== Sus scrofa exportin-2 (NP_001230144.1) ==

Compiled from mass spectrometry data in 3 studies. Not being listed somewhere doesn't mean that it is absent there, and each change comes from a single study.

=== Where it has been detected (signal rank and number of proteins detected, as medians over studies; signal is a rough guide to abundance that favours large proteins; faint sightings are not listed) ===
  muscle satellite cells [#330 of 2700 (1 study)]
  skeletal muscle [#390 of 1800 (2 studies, 270 to 520)]
  heart [#450 of 1700 (1 study)]
  skeletal muscle (thigh) [#480 of 1700 (1 study)]
  skeletal muscle (upper arm) [#500 of 1600 (1 study)]
  biceps femoris muscle [#420 of 910 (1 study)]
  triceps brachii muscle [#440 of 950 (1 study)]